## EH domain-containing protein 1 (ehd1), Xenopus tropicalis [Q6DIP4]

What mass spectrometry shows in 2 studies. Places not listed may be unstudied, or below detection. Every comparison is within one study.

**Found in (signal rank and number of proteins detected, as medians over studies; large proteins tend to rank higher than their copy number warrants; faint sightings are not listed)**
  back skin; rank 1000 of 2100 (1 study)
  toe tip; rank 1200 of 2300 (1 study)
  embryo; rank 1300 of 1900 (1 study)

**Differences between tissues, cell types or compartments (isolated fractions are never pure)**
  clawed inner toe tips vs back skin — Xenopus tropicalis — 5-fold lower (n=3)